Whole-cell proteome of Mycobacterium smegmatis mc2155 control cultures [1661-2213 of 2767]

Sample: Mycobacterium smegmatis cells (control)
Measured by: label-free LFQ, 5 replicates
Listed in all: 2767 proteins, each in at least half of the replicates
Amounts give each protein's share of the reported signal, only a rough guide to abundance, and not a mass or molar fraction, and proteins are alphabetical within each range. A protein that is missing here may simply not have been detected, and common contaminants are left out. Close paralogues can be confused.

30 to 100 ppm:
symbol,description
aftC,Alpha-(1->3)-arabinofuranosyltransferase
coaX,Type III pantothenate kinase
derI1,D-erythrulose-4-phosphate isomerase 1
dps,DNA protection during starvation protein
eccB1,ESX-1 secretion system ATPase EccB1
ethA,FAD-containing monooxygenase EthA
glfT1,Galactofuranosyltransferase GlfT1
ispF,"2-C-methyl-D-erythritol 2,4-cyclodiphosphate synthase"
lipB,Octanoyltransferase
mbtH,Conserved domain protein
mraZ,Transcriptional regulator MraZ
MSMEG_0092,Probable transcriptional regulatory protein
MSMEG_0366,Uncharacterized protein
MSMEG_0368,Alanine and proline rich protein
MSMEG_0392,Putative glycosyl transferase
MSMEG_0737,Dehydrogenase
MSMEG_0795,ABC transporter ATP-binding protein
MSMEG_0819,N-carbamoyl-L-amino acid amidohydrolase
MSMEG_0924,"Hydrolase, carbon-nitrogen family protein"
MSMEG_0976,Uncharacterized protein
MSMEG_1191,DUF5652 domain-containing protein
MSMEG_1566,Oxidoreductase
MSMEG_1594,Enoyl-CoA hydratase
MSMEG_1645,NADH:flavin oxidoreductase/nadh oxidase
MSMEG_1811,Nucleoside triphosphate pyrophosphatase
MSMEG_1824,"Transcriptional regulator, LytR family protein"
MSMEG_1832,Exonuclease
MSMEG_2074,AB hydrolase-1 domain-containing protein
MSMEG_2128,Malonyl CoA decarboxylase
MSMEG_2409,Alpha/beta hydrolase fold family protein
MSMEG_2413,Putative methyltransferase
MSMEG_2453,"Transcriptional regulator, GntR family protein"
MSMEG_2489,"Transcriptional regulator, GntR family protein, putative"
MSMEG_2595,Gamma-glutamylisopropylamide synthetase
MSMEG_2606,ArsR-family protein transcriptional regulator
MSMEG_2687,Carveol dehydrogenase
MSMEG_2792,Clp amino terminal domain protein
MSMEG_2820,Uncharacterized protein
MSMEG_2975,Metallo-beta-lactamase family protein
MSMEG_3021,"AAA ATPase, central region"
MSMEG_3144,Putative membrane protein
MSMEG_3153,Uncharacterized protein
MSMEG_3287,"Hydrolase, alpha/beta fold family protein"
MSMEG_3376,Beta-lactamase
MSMEG_3435,ParD-like antitoxin of type II toxin-antitoxin system
MSMEG_3496,MmpL4 protein
MSMEG_3604,Sorbitol utilization protein SOU2
MSMEG_3708,Catalase-related peroxidase
MSMEG_3848,Carboxylic ester hydrolase
MSMEG_3861,Amidohydrolase 3
MSMEG_4112,Cyclohexanecarboxylate-CoA ligase
MSMEG_4183,"Phosphoglycolate phosphatase, chromosomal"
MSMEG_4190,Inositol monophosphatase family protein
MSMEG_4191,Phosphatidylinositol kinase
MSMEG_4248,1-acylglycerol-3-phosphate O-acyltransferase
MSMEG_4251,Cyclase/dehydrase
MSMEG_4303,Methyltransferase
MSMEG_4330,Short chain dehydrogenase
MSMEG_4922,ATP/GTP-binding protein
MSMEG_4974,Rrf2 family protein (Putative transcriptional regulator)
MSMEG_5089,Uncharacterized protein
MSMEG_5174,HTH-type transcriptional regulator MSMEG_5174/MSMEI_5040
MSMEG_5223,DUF6542 domain-containing protein
MSMEG_5236,Dienelactone hydrolase family protein
MSMEG_5238,DUF4245 domain-containing protein
MSMEG_5275,Permease of the major facilitator superfamily protein
MSMEG_5345,Glycosyl hydrolases family protein 16
MSMEG_5349,Mycothiol-dependent maleylpyruvate isomerase metal-binding domain-containing protein
MSMEG_5544,"Oxidoreductase, short chain dehydrogenase/reductase family protein"
MSMEG_5554,Antar domain protein
MSMEG_5593,Pyruvate dehydrogenase
MSMEG_5728,Polysaccharide deacetylase family protein
MSMEG_5899,Virulence factor Mce family protein
MSMEG_5907,Acyl-CoA dehydrogenase
MSMEG_6003,"Coenzyme A transferase, subunit B"
MSMEG_6109,LpqG protein
MSMEG_6126,D-isomer specific 2-hydroxyacid dehydrogenase
MSMEG_6128,Two-component system response regulator
MSMEG_6281,N-acetylmuramoyl-L-alanine amidase
MSMEG_6362,Quinone oxidoreductase
MSMEG_6603,NADH:flavin oxidoreductase/nadh oxidase
MSMEG_6663,C5-O-methyltransferase
MSMEG_6673,6-aminohexanoate-cyclic-dimer hydrolase
MSMEG_6738,Probable transcriptional regulator YdhC
MSMEG_6802,ABC transporter ATP-binding protein
MSMEG_6874,Aldehyde dehydrogenase
mtnP,S-methyl-5'-thioadenosine phosphorylase
pdtaS,Sensor histidine kinase PdtaS
phd,Antitoxin Phd
ponA1,Penicillin-binding protein 1A
rpmJ,Large ribosomal subunit protein bL36
saeA,Putative ESX-1 scaffolding and assembly protein SaeA
sir2,NAD-dependent protein deacylase Sir2
treZ,Malto-oligosyltrehalose trehalohydrolase

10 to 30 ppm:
gene,protein name
aftA,Galactan 5-O-arabinofuranosyltransferase
aldR,HTH-type transcriptional regulator AldR
atzF,Allophanate hydrolase
clpS,ATP-dependent Clp protease adapter protein ClpS
cobF,Precorrin-6A synthase (Deacetylating)
cobQ,Cobyric acid synthase
cobU,Cobinamide kinase / cobinamide phosphate guanyltransferase
cydD,"ABC transporter, CydDC cysteine exporter (CydDC-E) family protein, permease/ATP-binding protein CydD"
dehII,"Haloacid dehalogenase, type II"
derI2,D-erythrulose-4-phosphate isomerase 2
dtd,D-aminoacyl-tRNA deacylase
eccA3,ESX-3 secretion system protein EccA3
eccE1,ESX-1 secretion system protein EccE1
egtB,Hercynine oxygenase
egtE,Probable hercynylcysteine sulfoxide lyase
ehuB,Ectoine/hydroxyectoine ABC transporter solute-binding protein
eutC,Ethanolamine ammonia-lyase light chain
fasR,HTH-type transcriptional activator FasR
fbaA,"Fructose-bisphosphate aldolase, class II"
folP,Dihydropteroate synthase
hemG,Protoporphyrinogen oxidase
hutI,Imidazolonepropionase
ipdE1,Acyl-CoA dehydrogenase IpdE1
kshB,"3-ketosteroid-9-alpha-monooxygenase, ferredoxin reductase component"
lpqB,Lipoprotein LpqB
lysX,Lysylphosphatidylglycerol biosynthesis bifunctional protein LysX
miaA,tRNA dimethylallyltransferase
mmpl4a,Mmp14a protein
mmpL4b,Mmpl4b
mmsB,3-hydroxyisobutyrate dehydrogenase
mobA,Probable molybdenum cofactor guanylyltransferase
modA,"Molybdate ABC transporter, periplasmic molybdate-binding protein"
mprB,Signal transduction histidine-protein kinase/phosphatase MprB
MSMEG_0020,Periplasmic binding protein
MSMEG_0042,TetR-family protein transcriptional regulator
MSMEG_0080,ESX-1 secretion-associated protein EspH
MSMEG_0085,"PTS system, Fru family protein, IIABC components"
MSMEG_0086,1-phosphofructokinase
MSMEG_0087,Glucitol operon repressor
MSMEG_0091,Putative transcriptional regulator
MSMEG_0120,Probable transcriptional regulatory protein
MSMEG_0137,Virulence factor mce family protein
MSMEG_0143,Probable conserved mce associated membrane protein
MSMEG_0146,Mosc domain protein
MSMEG_0203,"IS1096, tnpR protein"
MSMEG_0212,Lyase
MSMEG_0219,RNA polymerase sigma factor
MSMEG_0221,Secreted protein
MSMEG_0223,TIGR04338 family metallohydrolase
MSMEG_0225,MmpL4 protein
MSMEG_0235,Probable conserved membrane protein
MSMEG_0236,Putative conserved transmembrane protein
MSMEG_0237,"ISMsm3, transposase"
MSMEG_0244,Two component response transcriptional regulatory protein prra
MSMEG_0260,DNA-binding protein
MSMEG_0263,Amidohydrolase 3
MSMEG_0305,Acyltransferase domain protein
MSMEG_0338,Acyl-CoA dehydrogenase fadE12
MSMEG_0362,Amidohydrolase 2
MSMEG_0363,TetR-family protein regulatory protein
MSMEG_0365,DUF1023 domain-containing protein
MSMEG_0367,O-demethylpuromycin-O-methyltransferase
MSMEG_0443,"Hydrolase, carbon-nitrogen family protein"
MSMEG_0447,Uncharacterized protein
MSMEG_0480,"Transcriptional regulator, GntR family protein"
MSMEG_0484,Formamidase
MSMEG_0530,Short chain dehydrogenase
MSMEG_0537,DUF5313 domain-containing protein
MSMEG_0564,Xanthine/uracil permease
MSMEG_0572,Sulfur reduction protein DsrE
MSMEG_0600,Dehydrogenase
MSMEG_0632,Uncharacterized protein
MSMEG_0639,Oligopeptide transport ATP-binding protein AppF
MSMEG_0682,Mycothiol-dependent maleylpyruvate isomerase metal-binding domain-containing protein
MSMEG_0691,Putative transcriptional regulatory protein
MSMEG_0698,Isoniazid inductible protein IniC
MSMEG_0712,"Transcriptional regulator, TetR family protein"
MSMEG_0713,"Transcriptional regulator, MerR family protein"
MSMEG_0719,Flavohemoprotein
MSMEG_0724,"IS1137, transposase orfA"
MSMEG_0731,CYTH domain-containing protein
MSMEG_0743,Xanthine dehydrogenase
MSMEG_0750,Membrane protein
MSMEG_0753,DUF4878 domain-containing protein
MSMEG_0762,Cytochrome P450 FAS1
MSMEG_0830,"Acetyltransferase, gnat family protein"
MSMEG_0836,Putative glutamate--cysteine ligase 2-1
MSMEG_0882,Uncharacterized protein
MSMEG_0890,HD domain protein
MSMEG_0900,Eptc-inducible aldehyde dehydrogenase
MSMEG_0901,DUF779 domain-containing protein
MSMEG_0926,DUF2505 domain-containing protein
MSMEG_0934,Histidine kinase
MSMEG_0946,NAD dependent epimerase/dehydratase family protein
MSMEG_0951,Glutaredoxin 2
MSMEG_0959,Putative conserved transmembrane protein
MSMEG_0971,Thioredoxin domain-containing protein
MSMEG_0987,Transmembrane protein
MSMEG_0991,NAD-dependent epimerase/dehydratase
MSMEG_1005,Methyltransferase type 11
MSMEG_1015,"Transcriptional regulator, TetR family protein"
MSMEG_1027,Luciferase-like domain-containing protein
MSMEG_1050,SAM-dependent methyltransferase
MSMEG_1053,Pyrrolo-quinoline quinone repeat domain-containing protein
MSMEG_1062,O-succinylbenzoic acid--CoA ligase
MSMEG_1076,Acid stress chaperone HdeA
MSMEG_1180,N-carbamoyl-L-amino acid hydrolase
MSMEG_1226,Sulfatase-modifying factor 1
MSMEG_1268,Nudix hydrolase
MSMEG_1286,Sulfatase family protein
MSMEG_1317,Transcriptional regulator
MSMEG_1331,Enoyl-CoA hydratase
MSMEG_1363,Glucokinase
MSMEG_1375,"Tagatose-1,6-bisphosphate aldolase GatY"
MSMEG_1393,Threonine rich protein
MSMEG_1394,Probable conserved transmembrane protein
MSMEG_1397,"Transcriptional regulator, TetR family protein"
MSMEG_1417,Glyoxalase family protein
MSMEG_1429,Cytochrome P450-terp
MSMEG_1480,Putative S-adenosyl-L-methionine-dependent methyltransferase MSMEG_1480/MSMEI_1444
MSMEG_1514,Luciferase-like domain-containing protein
MSMEG_1526,Cutinase
MSMEG_1576,Alpha/beta hydrolase fold
MSMEG_1599,RNA polymerase sigma-70 factor
MSMEG_1611,"Transcriptional regulator, TetR family protein, putative"
MSMEG_1638,Roadblock/LC7 domain protein
MSMEG_1643,Pyrrolo-quinoline quinone repeat domain-containing protein
MSMEG_1663,"Transcriptional regulator, AsnC family protein"
MSMEG_1702,Amidohydrolase
MSMEG_1740,Dehydrogenase/reductase SDR family protein member 4
MSMEG_1743,Fatty acid desaturase
MSMEG_1745,Transcriptional regulator
MSMEG_1763,Leucine-responsive regulatory protein
MSMEG_1805,Uncharacterized protein
MSMEG_1837,Secreted protein
MSMEG_1854,Valosin containing protein-1
MSMEG_1882,Diacylglycerol O-acyltransferase
MSMEG_1883,Glycine betaine transporter OpuD
MSMEG_1889,Putative ribosome small subunit-dependent GTPase RsgA
MSMEG_1892,Transferase
MSMEG_1893,UbiE/COQ5 methyltransferase
MSMEG_1894,Short chain dehydrogenase
MSMEG_1924,N-acetyltransferase Ats1
MSMEG_1932,MmpS3 protein
MSMEG_1938,Aminoglycoside phosphotransferase
MSMEG_1939,"6-O-methylguanine DNA methyltransferase, DNA binding domain subfamily protein"
MSMEG_1943,ATP-dependent DNA helicase
MSMEG_1963,Putative transcriptional regulatory protein
MSMEG_1991,Isovaleryl-CoA dehydrogenase
MSMEG_1995,Transcriptional regulator MdcY family protein
MSMEG_2038,"Monooxygenase, flavin-binding family protein"
MSMEG_2042,Phosphotransferase enzyme family protein
MSMEG_2046,GlcNAc-PI de-N-acetylase family protein
MSMEG_2072,3-hydroxy-3-methylglutaryl-CoA lyase
MSMEG_2125,Glycerol operon regulatory protein
MSMEG_2130,Putative acyl-CoA dehydrogenase
MSMEG_2171,L-carnitine dehydratase/bile acid-inducible protein F
MSMEG_2176,Peptidyl-tRNA hydrolase
MSMEG_2197,FAD-dependent oxidoreductase 2 FAD binding domain-containing protein
MSMEG_2205,Putative acyl-CoA dehydrogenase
MSMEG_2207,Beta-ketothiolase
MSMEG_2208,Acyl-CoA dehydrogenase
MSMEG_2224,Acetyl-CoA C-acyltransferase
MSMEG_2225,"Transcriptional regulator, TetR family protein"
MSMEG_2227,Carnitinyl-CoA dehydratase
MSMEG_2264,"Peptidase M52, hydrogen uptake protein"
MSMEG_2269,NHL repeat protein
MSMEG_2279,3-hydroxyacyl-CoA dehydrogenase type-2
MSMEG_2353,Secreted protein
MSMEG_2361,Phosphoribosylglycinamide formyltransferase
MSMEG_2369,LppZ protein
MSMEG_2371,Low molecular weight protein antigen 6
MSMEG_2386,"Transcriptional regulator, IclR family protein"
MSMEG_2431,Amidohydrolase 3
MSMEG_2447,Regulatory protein
MSMEG_2465,Adenine deaminase
MSMEG_2467,"Transketolase, central region"
MSMEG_2470,Acyl-CoA thioesterase
MSMEG_2500,Uncharacterized protein
MSMEG_2538,MarR-family protein transcriptional regulator
MSMEG_2546,"Transcriptional Regulator, GntR family protein"
MSMEG_2552,Aldehyde dehydrogenase (NAD) family protein
MSMEG_2553,"Transcriptional regulator, TetR family protein"
MSMEG_2585,DUF1707 domain-containing protein
MSMEG_2596,Peptidase C26
MSMEG_2612,Serine aminopeptidase S33 domain-containing protein
MSMEG_2623,Tat (Twin-arginine translocation) pathway signal sequence domain protein
MSMEG_2626,YlxR domain-containing protein
MSMEG_2643,DUF1802 family protein
MSMEG_2645,DUF3558 domain-containing protein
MSMEG_2652,Iron repressor protein
MSMEG_2679,Winged helix-turn-helix domain-containing protein
MSMEG_2693,Competence-damaged protein
MSMEG_2738,Biotin sulfoxide reductase
MSMEG_2777,Alpha/beta hydrolase fold
MSMEG_2786,"Hydrolase, alpha/beta fold family protein"
MSMEG_2790,Exported alanine and valine rich protein
MSMEG_2791,Pyridoxamine 5-phosphate oxidase family protein
MSMEG_2799,Phospho-2-dehydro-3-deoxyheptonate aldolase
MSMEG_2826,PIN like domain-containing protein
MSMEG_2868,"Transcriptional regulator, PadR family protein"
MSMEG_2901,SnoaL-like domain-containing protein
MSMEG_2902,"Hydrolase, putative"
MSMEG_2910,"Transcriptional regulator, GntR family protein"
MSMEG_2929,Thioesterase family protein
MSMEG_2956,NAD dependent epimerase/dehydratase family protein
MSMEG_2989,LacI family protein transcriptional regulator
MSMEG_3013,Putative transcriptional regulator family protein
MSMEG_3045,Integral membrane protein
MSMEG_3074,Low molecular weight protein antigen 6 PH domain-containing protein
MSMEG_3095,D-ribose-binding periplasmic protein
MSMEG_3111,"Extracellular solute-binding protein, family protein 1"
MSMEG_3126,"SUF system FeS assembly protein, NifU family protein"
MSMEG_3127,"Conserved protein, DUF59"
MSMEG_3139,Enoyl-CoA hydratase/isomerase
MSMEG_3149,UPF0353 protein MSMEG_3149
MSMEG_3198,"Hydrolase, NUDIX family protein"
MSMEG_3233,Cytochrome D ubiquinol oxidase subunit 1
MSMEG_3234,Integral membrane protein
MSMEG_3249,"Branched-chain amino acid ABC transporter, permease protein"
MSMEG_3255,"DoxX subfamily protein, putative"
MSMEG_3262,L-xylulose reductase
MSMEG_3264,Transcriptional regulator
MSMEG_3270,"SN-glycerol-3-phosphate ABC transporter, ATP-binding protein"
MSMEG_3278,DUF385 domain-containing protein
MSMEG_3284,"Transcriptional regulator, MarR family protein"
MSMEG_3286,Methyltransferase
MSMEG_3313,"Xylose repressor, putative"
MSMEG_3345,"Transcriptional regulator, GntR family protein"
MSMEG_3347,Nitrilase/cyanide hydratase and apolipoprotein N-acyltransferase
MSMEG_3359,"Cis-3-chloroacrylic acid dehalogenase, putative"
MSMEG_3394,Cupin domain protein
MSMEG_3406,"Putative transcriptional regulator, TetR family protein"
MSMEG_3424,S-adenosyl-L-methionine-dependent methyltransferase
MSMEG_3437,Putative esterase family protein
MSMEG_3442,Cyclohexadienyl dehydratase
MSMEG_3468,AMP-binding enzyme
MSMEG_3470,NAD-dependent epimerase/dehydratase
MSMEG_3471,GTP cyclohydrolase
MSMEG_3492,Phosphodiesterase
MSMEG_3575,"Cytidine/deoxycytidylate deaminase, zinc-binding region"
MSMEG_3609,Hydride transferase 1
MSMEG_3613,Zinc finger CGNR domain-containing protein
MSMEG_3622,Urease accessory protein UreD
MSMEG_3637,CBS domain protein
MSMEG_3660,Nitroreductase family deazaflavin-dependent oxidoreductase
MSMEG_3677,Serine/threonine protein kinase
MSMEG_3680,PASTA domain-containing protein
MSMEG_3752,Uncharacterized protein
MSMEG_3764,UPF0434 protein MSMEG_3764
MSMEG_3785,PfkB-family protein carbohydrate kinase
MSMEG_3786,D-amino acid deaminase
MSMEG_3844,Lipid-transfer protein
MSMEG_3855,Lipoprotein
MSMEG_3879,Short chain dehydrogenase
MSMEG_3918,Uncharacterized protein
MSMEG_3927,"Peptidase M52, hydrogen uptake protein"
MSMEG_3943,NAD(P)H nitroreductase acg
MSMEG_3947,6-phosphofructokinase isozyme 2
MSMEG_3958,Glyoxalase/bleomycin resistance protein/dioxygenase
MSMEG_3977,Luciferase-like domain-containing protein
MSMEG_3991,Cyclase
MSMEG_4034,NAD dependent epimerase/dehydratase family protein
MSMEG_4057,"Transcriptional regulator, GntR family protein"
MSMEG_4064,Zinc-binding alcohol dehydrogenase
MSMEG_4083,Putative monooxygenase
MSMEG_4085,Nitrilotriacetate monooxygenase component A
MSMEG_4113,Acyl-CoA dehydrogenase
MSMEG_4117,2-deoxy-D-gluconate 3-dehydrogenase
MSMEG_4123,3-hydroxyisobutyrate dehydrogenase
MSMEG_4187,Cell envelope protein
MSMEG_4239,LppM protein
MSMEG_4245,3-5 exoribonuclease
MSMEG_4250,Putative membrane transport ATPase
MSMEG_4280,Short chain dehydrogenase
MSMEG_4284,TIGR01777 family protein
MSMEG_4288,Integral membrane protein
MSMEG_4300,Transcription regulator AmtR
MSMEG_4320,Alkyl hydroperoxide reductase/ Thiol specific antioxidant/ Mal allergen
MSMEG_4351,Putative oxidoreductase YjgI
MSMEG_4385,ABC transporter oligopeptide binding protein
MSMEG_4389,"Monooxygenase, NtaA/SnaA/SoxA family protein"
MSMEG_4470,ABC transporter
MSMEG_4487,Ferric uptake regulation protein
MSMEG_4502,Ribosomal RNA small subunit methyltransferase E
MSMEG_4507,Transcription regulator of the Arc/MetJ class
MSMEG_4509,MbtG protein
MSMEG_4511,Linear gramicidin synthetase subunit B
MSMEG_4567,Transglutaminase-like domain-containing protein
MSMEG_4653,"AP endonuclease, family protein 2 superfamily protein"
MSMEG_4659,GntR-family protein transcriptional regulator
MSMEG_4664,IolD protein
MSMEG_4682,Na+/H+ antiporter
MSMEG_4683,Putative formamidopyrimidine-DNA glycosylase
MSMEG_4685,Oxidoreductase
MSMEG_4711,Pyruvate dehydrogenase E1 component subunit beta
MSMEG_4717,Carboxyl transferase domain protein
MSMEG_4739,Methyltransferase
MSMEG_4765,"Transcriptional regulator, MerR family protein"
MSMEG_4779,Probable regulatory protein
MSMEG_4826,Putative acyl-CoA dehydrogenase
MSMEG_4827,Aminoglycoside phosphotransferase
MSMEG_4833,Putative acyl-CoA dehydrogenase
MSMEG_4912,Putative helicase
MSMEG_4966,CalU12 protein
MSMEG_4969,Two-component system response regulator
MSMEG_4973,Glyoxalase/bleomycin resistance protein/dioxygenase
MSMEG_5005,LprC protein
MSMEG_5010,Smu12A
MSMEG_5013,DUF2510 domain-containing protein
MSMEG_5018,Adenylate and Guanylate cyclase catalytic domain protein
MSMEG_5030,Deazaflavin-dependent nitroreductase family protein
MSMEG_5044,ATPase
MSMEG_5062,General stress protein 17M-like domain-containing protein
MSMEG_5083,DivIVA domain-containing protein
MSMEG_5118,Nudix hydrolase
MSMEG_5124,"2,4-dienoyl-coA reductase"
MSMEG_5130,Probable monoacyl phosphatidylinositol tetramannoside-binding protein LpqW
MSMEG_5170,Pyridoxamine 5-phosphate oxidase family protein
MSMEG_5173,"O-methyltransferase, putative"
MSMEG_5176,Methyltransferase type 11
MSMEG_5185,Enoyl-CoA hydratase PaaB
MSMEG_5201,"Regulatory protein GntR, HTH"
MSMEG_5210,Hydrolase
MSMEG_5221,GCN5-related N-acetyltransferase
MSMEG_5228,3-beta hydroxysteroid dehydrogenase/isomerase family protein
MSMEG_5241,GAF family protein
MSMEG_5284,Patatin
MSMEG_5292,PASTA domain-containing protein
MSMEG_5316,"Glutamine ABC transporter, ATP-binding protein"
MSMEG_5330,SIS domain protein
MSMEG_5338,"Regulatory protein, MarR"
MSMEG_5405,"Transcriptional regulator, ArsR family protein"
MSMEG_5468,Transmembrane protein
MSMEG_5477,2-hydroxy-3-oxopropionate reductase
MSMEG_5523,Peptidase
MSMEG_5566,Transcriptional regulator
MSMEG_5571,ABC transporter ATP-binding protein
MSMEG_5634,Toxin
MSMEG_5644,Membrane protein
MSMEG_5645,ABC transporter domain-containing protein
MSMEG_5663,Sensor-type histidine kinase PrrB
MSMEG_5671,YbaK/prolyl-tRNA synthetase associated region
MSMEG_5681,Probable ferredoxin/ferredoxin--NADP reductase
MSMEG_5687,23s ribosomal RNA methyltransferase
MSMEG_5688,"Regulatory protein, MarR"
MSMEG_5694,DUF2771 domain-containing protein
MSMEG_5712,LysR-family protein transcriptional regulator
MSMEG_5719,Oxidoreductase
MSMEG_5768,HTH tetR-type domain-containing protein
MSMEG_5817,Bacterial SCP orthologue domain-containing protein
MSMEG_5829,Dyp-type peroxidase
MSMEG_5843,DUF1707 domain-containing protein
MSMEG_5849,RelA/SpoT domain-containing protein
MSMEG_5862,Short chain dehydrogenase
MSMEG_5866,Alcohol dehydrogenase B
MSMEG_5893,Mammalian cell entry protein
MSMEG_5894,Mammalian cell entry protein
MSMEG_5896,Virulence factor Mce family protein
MSMEG_5898,Virulence factor Mce family protein
MSMEG_5904,Conserved domain protein
MSMEG_5906,Putative acyl-CoA dehydrogenase
MSMEG_5923,Acetyl-CoA acetyltransferase
MSMEG_5927,Uncharacterized protein
MSMEG_5930,Sulfotransferase
MSMEG_5932,DUF1214 domain-containing protein
MSMEG_5989,PPE family protein
MSMEG_6001,Enoyl-CoA hydratase
MSMEG_6004,"Oxidoreductase, 2-nitropropane dioxygenase family protein"
MSMEG_6032,"Transcriptional regulator, TetR family protein"
MSMEG_6041,Putative acyl-CoA dehydrogenase
MSMEG_6044,HTH-type transcriptional regulator MSMEG_6044/MSMEI_5883
MSMEG_6047,"Cation ABC transporter, periplasmic cation-binding protein, putative"
MSMEG_6054,UPF0271 protein MSMEG_6054
MSMEG_6099,Probable conserved transmembrane protein rich in alanine
MSMEG_6134,NADP-dependent fatty aldehyde dehydrogenase
MSMEG_6158,Uncharacterized protein
MSMEG_6184,"Hydrolase, alpha/beta fold family protein"
MSMEG_6185,NTP pyrophosphohydrolase
MSMEG_6214,GatB/Yqey domain protein
MSMEG_6258,Nitroreductase family protein
MSMEG_6273,Integral membrane protein
MSMEG_6276,Mur ligase family protein
MSMEG_6278,"Metallo-beta-lactamase superfamily protein, putative"
MSMEG_6303,Carboxylic ester hydrolase
MSMEG_6317,"Lipolytic enzyme, G-D-S-L"
MSMEG_6328,tRNA adenosine deaminase
MSMEG_6338,"Phosphoglycerate mutase family protein, putative"
MSMEG_6343,Phosphoesterase
MSMEG_6373,3-keto-5-aminohexanoate cleavage enzyme
MSMEG_6380,WXG100 family type VII secretion target
MSMEG_6396,Antigen 85-C
MSMEG_6400,Probable conserved transmembrane protein
MSMEG_6424,Probable conserved transmembrane protein
MSMEG_6445,PHP domain protein
MSMEG_6453,Sulfate permease
MSMEG_6456,Uncharacterized protein
MSMEG_6474,Nucleoside-diphosphate-sugar epimerase
MSMEG_6478,Putative cytochrome P450 135B1
MSMEG_6484,Glycosyl transferase
MSMEG_6486,"Oxidoreductase, FAD/FMN-binding"
MSMEG_6508,MarR-family protein transcriptional regulator
MSMEG_6521,Sulfate/thiosulfate import ATP-binding protein CysA 2
MSMEG_6524,"ABC Polyamine/Opine/Phosphonate transporter, periplasmic ligand binding protein"
MSMEG_6538,"3-oxoacyl-(Acyl-carrier-protein) reductase, putative"
MSMEG_6540,Virulence factor Mce family protein
MSMEG_6542,B12 binding domain protein
MSMEG_6557,Dehydrogenase
MSMEG_6574,Peroxynitrite isomerase 1
MSMEG_6577,Methylmalonyl-CoA carboxyltransferase 12S subunit
MSMEG_6592,Short-chain dehydrogenase/reductase SDR
MSMEG_6593,ATP-binding protein
MSMEG_6627,Nitroreductase family protein
MSMEG_6628,"Transcriptional regulator, TetR family protein"
MSMEG_6639,"Transcriptional regulator, GntR family protein, putative"
MSMEG_6661,"O-methyltransferase, putative"
MSMEG_6723,Aminobenzoate synthetase
MSMEG_6733,"Hydrolase, carbon-nitrogen family protein"
MSMEG_6760,Activator of Hsp90 ATPase homologue 1/2-like C-terminal domain-containing protein
MSMEG_6800,Phosphoribulokinase/uridine kinase
MSMEG_6842,"2,2-dialkylglycine decarboxylase"
MSMEG_6862,Putative transcription regulator
MSMEG_6914,Mannosylglycerate hydrolase MGH1-like glycoside hydrolase domain-containing protein
MSMEG_6919,Proline-rich 28 kDa antigen
MSMEG_6923,TIGR03084 family protein
MSMEG_6927,MutT/nudix family protein
MSMEG_6928,Secreted protein
mtnN,5-methylthioadenosine/S-adenosylhomocysteine nucleosidase
mtrB,Sensor histidine kinase MtrB
murB,UDP-N-acetylenolpyruvoylglucosamine reductase
mycP1,Mycosin-1
nnrD,Multifunctional fusion protein
octT,Diglucosylglycerate octanoyltransferase
panB,3-methyl-2-oxobutanoate hydroxymethyltransferase
pbpA,"Peptidoglycan D,D-transpeptidase PbpA"
pcaC,4-carboxymuconolactone decarboxylase domain protein
pE,Acyltransferase PE
pimA,Phosphatidyl-myo-inositol mannosyltransferase
prmC,Release factor glutamine methyltransferase
pth,Peptidyl-tRNA hydrolase
purF,Amidophosphoribosyltransferase
rimI,Ribosomal-protein-alanine acetyltransferase
rlmN,Probable dual-specificity RNA methyltransferase RlmN
rsmG,Ribosomal RNA small subunit methyltransferase G
rsmI,Ribosomal RNA small subunit methyltransferase I
saeB,Putative ESX-1 scaffolding and assembly protein SaeB
sap,Sigma associated protein
sdaA,L-serine ammonia-lyase
secF,Protein-export membrane protein SecF
smpB,SsrA-binding protein
ssuD,Nitrilotriacetate monooxygenase component A
tatA,Sec-independent protein translocase protein TatA
tatB,Sec-independent protein translocase protein TatB
vapB,Antitoxin VapB
vapC,Ribonuclease VapC
xseA,Exodeoxyribonuclease 7 large subunit
xseB,Exodeoxyribonuclease 7 small subunit
yajC,"Preprotein translocase, YajC subunit"
ybeY,Endoribonuclease YbeY